**Zcchc18, Zinc finger CCHC domain-containing protein 18, Mus musculus**

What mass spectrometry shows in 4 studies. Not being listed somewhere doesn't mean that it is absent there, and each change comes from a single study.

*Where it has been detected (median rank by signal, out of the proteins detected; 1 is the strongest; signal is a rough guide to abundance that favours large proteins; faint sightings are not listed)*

• MIN6 cells — #4600 of 8300 (1 study)
• cerebral cortex — #4300 of 6300 (1 study)

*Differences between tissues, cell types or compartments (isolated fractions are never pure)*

• Mus musculus | dorsal spinal cord vs dorsal root ganglia | 1.8× lower (n=6)

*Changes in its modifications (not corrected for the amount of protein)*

• S365 phosphorylation (Q8VD24): hippocampus of adult male C57BL/6N mice | pilocarpine-induced status epilepticus vs mock treatment, both 24 h after, diazepam given to both | 1.5× lower (n=4)